== UBLCP1, Ubiquitin-like domain-containing CTD phosphatase 1 in Homo sapiens [Q8WVY7] (entries 1 to 253 of 761) ==

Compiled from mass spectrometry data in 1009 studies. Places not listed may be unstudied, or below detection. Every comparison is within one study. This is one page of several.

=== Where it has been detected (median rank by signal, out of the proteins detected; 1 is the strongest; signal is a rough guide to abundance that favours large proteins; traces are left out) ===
iPSC-derived dopaminergic neurons — #71 of 8800 (1 study)
2-cell embryo — #580 of 6100 (1 study)
double-positive cells — #730 of 5800 (1 study)
neurons — #730 of 5800 (1 study)
B cells — #700 of 4400 (2 studies, 660 to 740)
CaOV3 cells — #780 of 5000 (1 study)
OVSAHO cells — #800 of 5000 (1 study)
testis — #890 of 5700 (1 study)
SEM cells — #1100 of 8100 (1 study)
SK-MEL-2 cells — #980 of 6600 (1 study)
naive T cells — #910 of 5400 (1 study)
CD8+ CAR-T cells — #1000 of 6400 (1 study)
giant cell tumor of bone cells — #1100 of 7000 (1 study)
Merkel cell carcinoma xenograft tumor (Homo sapiens with Mus musculus) — #1300 of 11000 (1 study)
NCI-H23 cells — #970 of 5400 (2 studies, 670 to 1300)
memory T cells — #980 of 5500 (1 study)
aortic smooth muscle cells — #960 of 5300 (1 study)
telencephalic organoids — #1000 of 5900 (1 study)
KURAMOCHI cells — #960 of 5100 (1 study)
chronic lymphocytic leukemia cells — #840 of 3800 (3 studies, 740 to 1700)
cervical squamous cell carcinoma cells — #1100 of 6300 (1 study)
MRC-5 cells (Homo sapiens with Simian adenovirus Y25 with Severe acute respiratory syndrome coronavirus 2) — #1100 of 5900 (1 study)
DAOY cells — #1100 of 5900 (2 studies, 960 to 1200)
PNT1A cells — #1000 of 5300 (1 study)
KM12SM cells — #1200 of 6700 (1 study)
mobilized peripheral blood CD34+ cells — #1300 of 8300 (1 study)
ES-2 cells — #1000 of 4800 (1 study)
hESC-derived organoids — #1200 of 7200 (1 study)
differentiated neurons — #820 of 3200 (1 study)
pericytes — #1200 of 6500 (1 study)
naive B cells — #850 of 3300 (2 studies, 660 to 1000)
CD4+CCR6+ T cells — #1100 of 5000 (1 study)
skin tumor — #1200 of 6500 (1 study)
AML blasts — #1200 of 5800 (2 studies, 390 to 1900)
SNU-C5 cells — #1400 of 8000 (1 study)
UM-UC-3 cells — #980 of 4100 (2 studies, 730 to 1200)
SNU-C5 cells (Homo sapiens with Escherichia coli) — #1500 of 9100 (1 study)
peripheral blood leukocytes — #990 of 4100 (1 study)
hepatic progenitor cells — #900 of 3400 (1 study)
KM12C cells — #1300 of 6800 (1 study)
lymphoma cell lines — #1500 of 9100 (1 study)
germinal vesicle oocytes — #1200 of 6000 (1 study)
kidney tubular epithelial cells — #1500 of 9200 (1 study)
IGROV1 cells — #1200 of 5200 (1 study)
AMO-1 cells — #1000 of 3900 (2 studies, 800 to 1300)
NIH:OVCAR-3 cells — #1200 of 4900 (1 study)
CD8+ T cells — #840 of 2600 (3 studies, 700 to 2000)
A2780 cells — #1400 of 7300 (3 studies, 1200 to 1900)
OVCAR-8 cells — #1300 of 6000 (3 studies, 1300 to 2200)
LGG275 astrocytoma cells — #1200 of 5300 (1 study)
cancer-associated fibroblasts — #1400 of 6700 (2 studies, 950 to 1800)
leukemic stem/progenitor cells — #1500 of 7800 (1 study)
DU145 cells — #1300 of 6200 (2 studies, 1100 to 1600)
placenta barrier model — #1400 of 7000 (1 study)
CD3+ T cells — #960 of 3100 (1 study)
endothelial colony forming cells — #1600 of 8300 (1 study)
osteoblasts — #1500 of 7100 (1 study)
CD8+ T cell clones — #930 of 2800 (1 study)
neural progenitor cells — #1400 of 6500 (4 studies, 720 to 1900)
blood neutrophils — #1100 of 3800 (9 studies, middle half 1000 to 1200)
MRC-5 cells — #1200 of 4700 (2 studies, 1000 to 1400)
H460 cells — #1400 of 6500 (1 study)
neuroepithelial stem cells — #1000 of 3200 (1 study)
LPS141 cells — #1400 of 6600 (1 study)
Caki-2 cells — #1000 of 3300 (1 study)
HFFF2 cells — #1500 of 6700 (1 study)
iPSC-derived astrocytes (Homo sapiens with JC polyomavirus) — #1600 of 7600 (1 study)
skin organoid epidermis — #1500 of 7100 (1 study)
gingival fibroblasts (Homo sapiens with Human alphaherpesvirus 1) — #1300 of 5200 (1 study)
WM239A cells — #1500 of 7200 (1 study)
cortical plate — #920 of 2600 (1 study)
SW480 cells — #1500 of 6900 (7 studies, 1200 to 3200)
BT-549 cells — #1400 of 5900 (4 studies, 600 to 2100)
thymus — #1000 of 3100 (1 study)
brain endothelial cells — #1700 of 8500 (1 study)
A673 cells — #1500 of 6300 (1 study)
cardiac endothelial cells — #1700 of 8400 (1 study)
hematopoietic stem cells — #1100 of 3500 (1 study)
MUTZ-3 cells — #1200 of 4200 (1 study)
liver endothelial cells — #1700 of 8400 (1 study)
SK-MEL-147 cells — #1700 of 8000 (1 study)
lung endothelial cells — #1700 of 8500 (1 study)
regulatory T cells — #1000 of 3100 (1 study)
glioblastoma stem cells — #1100 of 3400 (1 study)
melanoma — #1600 of 7300 (3 studies, 660 to 2500)
skin-derived mast cells — #1200 of 4100 (1 study)
ovarian clear cell carcinoma cells — #1500 of 6100 (1 study)
A549 cells (Homo sapiens with Influenza A virus) — #1600 of 7100 (4 studies, 960 to 2300)
iPSC-derived cardiomyocyte differentiation culture — #1300 of 4400 (1 study)
1321N1 cells — #2000 of 11000 (1 study)
conventional CD4+ T cells — #1000 of 3000 (1 study)
low-grade serous ovarian carcinoma cell lines — #1400 of 5500 (1 study)
NCH82 cells — #980 of 2600 (1 study)
HLE-B3 cells — #1300 of 4600 (1 study)
MDA-MB-231-LM2 cells — #1400 of 5600 (1 study)
HEK293A cells — #1300 of 4400 (1 study)
H4 neuroglioma cells — #1100 of 3500 (1 study)
SH-SY5Y cells — #1700 of 7500 (13 studies, middle half 1400 to 2100)
HCC1937 cells — #1200 of 4100 (1 study)
osteosarcoma cells — #1600 of 7100 (1 study)
organotypic epidermis — #1600 of 6700 (1 study)
ventricular zone — #1000 of 2600 (1 study)
pancreatic cancer cells — #1600 of 7000 (2 studies, 1100 to 2200)
K562 cells — #1500 of 6000 (22 studies, middle half 1100 to 2100)
peripheral blood mononuclear cells — #1500 of 5900 (5 studies, 760 to 1700)
cultured cancer cells — #1800 of 8300 (1 study)
kidney endothelial cells — #1800 of 8500 (1 study)
BE(2)-C cells — #1700 of 7400 (1 study)
iPSC-derived cortical neurons — #1500 of 5500 (2 studies, 1400 to 1500)
bone marrow mesenchymal stem cells — #1300 of 4000 (3 studies, 1200 to 1300)
Flp-In 293 cells — #1800 of 7700 (1 study)
iPSC-derived neural cells — #1800 of 8300 (1 study)
ARPE-19 cells — #1600 of 6600 (2 studies, 1400 to 1800)
OECM-1 cells — #1700 of 6700 (1 study)
stem cell-derived cerebral organoids — #1500 of 5600 (1 study)
blood outgrowth endothelial cells — #1900 of 8300 (1 study)
limbal epithelial stem cells — #1300 of 4100 (1 study)
MM.1S cells — #1600 of 5900 (7 studies, 1400 to 2600)
differentiated neural progenitor cells — #1600 of 5900 (1 study)
prostate cancer organoids — #1700 of 7100 (1 study)
pericytes (Homo sapiens with Human immunodeficiency virus 1 with Severe acute respiratory syndrome coronavirus 2) — #1700 of 6500 (1 study)
CD34+ hematopoietic stem/progenitor cells — #1700 of 7000 (1 study)
pancreatic duct-like organoids — #1500 of 5200 (2 studies, 1300 to 1600)
WaGa cells (Homo sapiens with Merkel cell polyomavirus) — #1300 of 4200 (1 study)
iPSC-derived midbrain dopaminergic neurons — #1700 of 6800 (2 studies, 1400 to 2000)
MO3.13 cells — #1200 of 3200 (1 study)
microglia — #1800 of 7200 (1 study)
bone marrow plasma cells — #1500 of 4900 (2 studies, 1300 to 1600)
GP2d cells — #1600 of 6200 (1 study)
iPSC-derived astrocytes — #1700 of 6900 (3 studies, 1400 to 2100)
pericytes (Homo sapiens with Severe acute respiratory syndrome coronavirus 2) — #1700 of 6500 (1 study)
Ishikawa cells — #1500 of 5400 (2 studies, 1200 to 1800)
JeKo-1 cells — #1600 of 5500 (1 study)
MEG-01 cells — #1800 of 7300 (2 studies, 1600 to 2000)
neutrophils — #1200 of 3200 (3 studies, 1200 to 1700)
LP-1 cells — #1900 of 8100 (1 study)
hepatocyte-like cells — #1200 of 3300 (1 study)
TIG-3 cells — #1700 of 6700 (1 study)
glioblastoma cells — #1700 of 6400 (5 studies, 1400 to 4100)
induced pluripotent stem cells — #1800 of 7300 (18 studies, middle half 1300 to 2700)
A375 cells — #1600 of 5900 (14 studies, middle half 1500 to 2100)
EBC-1 cells — #1800 of 7100 (1 study)
VL-17A cells — #1700 of 6100 (1 study)
Calu-3 cells (Homo sapiens with Severe acute respiratory syndrome coronavirus 2) — #1900 of 7400 (4 studies, 1300 to 2200)
cardiac organoids — #1800 of 6600 (1 study)
embryonic stem cells — #1800 of 7200 (5 studies, 990 to 2400)
SK-N-BE(2)-C cells — #1500 of 4700 (1 study)
neural stem cells — #2000 of 8400 (2 studies, 1800 to 2200)
SW1463 cells — #2000 of 8600 (1 study)
Jurkat cells — #1700 of 6500 (15 studies, middle half 1500 to 2100)
U2OS cells — #1600 of 5200 (18 studies, middle half 1400 to 1900)
Panc-1 cells — #1700 of 5900 (7 studies, 1400 to 2500)
JHOC-5 cells — #1800 of 6900 (2 studies, 1300 to 2300)
HL-60 cells — #1700 of 5700 (3 studies, 920 to 3000)
BLM cells — #1900 of 7700 (1 study)
GAMG cells — #1800 of 7000 (2 studies, 1800 to 1900)
low-density neutrophils — #1300 of 3200 (1 study)
OKF6/TERT1 cells — #1400 of 4100 (1 study)
Ewing sarcoma xenograft tumors (Homo sapiens with Mus musculus) — #1700 of 5600 (1 study)
MKL-1 cells (Homo sapiens with Merkel cell polyomavirus) — #1400 of 3900 (1 study)
MEL202 R625G-DEG cells — #2000 of 7900 (1 study)
SKOV3-IP1 cells — #1800 of 6300 (1 study)
MNT-1 cells — #1700 of 5800 (2 studies)
A549 cells (Homo sapiens with Simian adenovirus Y25 with Severe acute respiratory syndrome coronavirus 2) — #1800 of 6400 (1 study)
MCF10A cells — #1700 of 6000 (8 studies, middle half 1500 to 2000)
HPB-ALL cells — #1300 of 3200 (1 study)
iPSC-derived cardiac cells — #1900 of 6800 (1 study)
cancer cell lines — #1900 of 6900 (2 studies, 1700 to 2100)
T cells — #1400 of 3700 (7 studies, 780 to 2400)
MIA PaCa-2 cells — #1600 of 5200 (11 studies, middle half 1500 to 2100)
A549 cells — #1800 of 6400 (25 studies, middle half 1200 to 2100)
SiHa cells (Homo sapiens with Human papillomavirus type 16) — #1400 of 3900 (1 study)
RD cells (Homo sapiens with Enterovirus A71) — #1200 of 2600 (1 study)
pancreatic tumor — #2100 of 8200 (2 studies, 1700 to 2500)
OPM-2 cells — #2100 of 8100 (1 study)
low-grade serous ovarian cancer cells — #1300 of 3400 (1 study)
intermediate monocytes — #1500 of 4100 (1 study)
colon cancer cells — #1800 of 6100 (1 study)
HBEC3-KT cells — #1600 of 4600 (1 study)
HAP1 cells — #1900 of 7100 (11 studies, middle half 1700 to 2300)
astrocytes — #1600 of 4800 (2 studies, 1400 to 1800)
HCT116 cells — #1700 of 5400 (32 studies, middle half 1500 to 2200)
A431 cells — #1800 of 6200 (4 studies, 1500 to 2700)
H1299 cells — #2000 of 7300 (3 studies, 1100 to 2400)
MDA-MB-231 cells — #1600 of 5100 (27 studies, middle half 1400 to 1900)
Hs 578T cells — #1700 of 5600 (2 studies, 430 to 3000)
medulloblastoma tumor — #2100 of 8300 (1 study)
SNU-387 cells — #1800 of 6300 (2 studies, 1200 to 2500)
iPSC-derived neuronal cells — #2000 of 7600 (1 study)
BT-474 cells — #1800 of 5800 (4 studies, 650 to 2700)
MelJuSo cells — #1700 of 5000 (2 studies, 1500 to 1800)
SK-OV-3 cells — #1600 of 4800 (3 studies, 930 to 1800)
KARPAS-45 cells — #1400 of 3400 (1 study)
lung adenocarcinoma cells — #2000 of 7100 (2 studies, 1500 to 2500)
tear fluid — #1300 of 3100 (4 studies, 1100 to 1800)
OCI-Ly1 cells — #2100 of 7900 (1 study)
IMR-90 cells — #2000 of 7500 (1 study)
T-REx-293 cells — #2000 of 7100 (2 studies, 1800 to 2100)
umbilical cord blood — #1100 of 2200 (1 study)
HT-1080 cells — #1700 of 5000 (5 studies, 1000 to 1900)
NCI-H2030 cells — #1800 of 5600 (2 studies, 1600 to 2000)
SUM159PT cells — #1800 of 5600 (5 studies, 840 to 1800)
epidermis of skin equivalent — #1400 of 3700 (1 study)
BJ-5ta cells — #1900 of 6400 (1 study)
coronary artery endothelial cells — #1600 of 4800 (2 studies, 1600 to 1700)
lung — #2000 of 7300 (4 studies, 1500 to 2100)
fibroblasts (Homo sapiens with Human betaherpesvirus 5) — #2000 of 6900 (1 study)
medulloblastoma — #2100 of 7700 (2 studies)
induced regulatory T cells — #1400 of 3500 (1 study)
LS180 cells — #2500 of 11000 (1 study)
HPNE cells — #1700 of 4900 (1 study)
induced neurons — #1800 of 5900 (5 studies, 1500 to 3200)
RPE1 cells — #1600 of 4600 (3 studies, 1200 to 2800)
A549-ACE2 cells (Homo sapiens with Severe acute respiratory syndrome coronavirus 2) — #1800 of 5700 (3 studies, 1800 to 2200)
brain organoids (Homo sapiens with Oropouche virus) — #1800 of 5200 (1 study)
THP-1 macrophages — #1700 of 4800 (8 studies, middle half 1500 to 2000)
mammary epithelial and breast cancer cell lines — #1600 of 4300 (1 study)
metastatic pancreatic ductal adenocarcinoma tumor — #2000 of 7000 (1 study)
BxPC-3 cells — #1400 of 3400 (2 studies)
A1847 cells — #1600 of 4400 (1 study)
skin mast cells — #1300 of 2900 (1 study)
MDA-MB-468 cells — #1800 of 5600 (5 studies, 1800 to 2500)
urothelial cells (Homo sapiens with BK polyomavirus) — #2100 of 7500 (1 study)
mesangial cells — #2000 of 6800 (1 study)
urothelial cells — #2100 of 7500 (1 study)
HEK293T cells — #1800 of 5600 (36 studies, middle half 1500 to 2300)
astrocytes (Homo sapiens with Severe acute respiratory syndrome coronavirus 2) — #1800 of 5600 (1 study)
HEK293 cells — #1900 of 6000 (45 studies, middle half 1500 to 2300)
THP-1 cells (Homo sapiens with Semliki Forest virus) — #1700 of 4900 (1 study)
MDA-MB-415 cells — #1600 of 4000 (1 study)
HUVEC — #2000 of 6500 (5 studies, 1400 to 3000)
T24 cells — #2200 of 7700 (2 studies, 2000 to 2400)
endometrium — #1600 of 4000 (1 study)
LUHMES cells — #1700 of 4700 (2 studies, 1600 to 1900)
aortic endothelial cells — #2000 of 6100 (2 studies, 1700 to 2200)
SUP-T1 cells — #1300 of 2700 (2 studies, 1200 to 1400)
lentoid bodies — #2300 of 8700 (1 study)
skin fibroblasts — #1600 of 4300 (8 studies, middle half 1500 to 2100)
22Rv1 cells — #1900 of 6000 (5 studies, 1800 to 3100)
2102Ep cells — #1400 of 3200 (1 study)
LM2 cells — #2200 of 7400 (1 study)
fibroblasts — #2100 of 6800 (5 studies, 1700 to 2700)
gingival crevicular fluid (Homo sapiens with microbial community) — #1200 of 2500 (1 study)
hTERT RPE-1 cells — #2100 of 7100 (3 studies, 1600 to 2500)
cerebral organoids — #2000 of 6100 (7 studies, 1700 to 3300)
iPSC-derived podocytes — #1500 of 3400 (1 study)
AGS cells — #1800 of 5300 (3 studies, 1800 to 2000)
urothelial tumor cells — #1500 of 3700 (1 study)
CD4+ CAR-T cells — #1800 of 5100 (1 study)
iPSC-derived myoblasts — #1900 of 5700 (1 study)
THP-1 cells — #1800 of 5000 (16 studies, middle half 1600 to 2600)
nasal mucosa — #1600 of 4000 (1 study)
adipose tissue mast cells — #1400 of 3000 (1 study)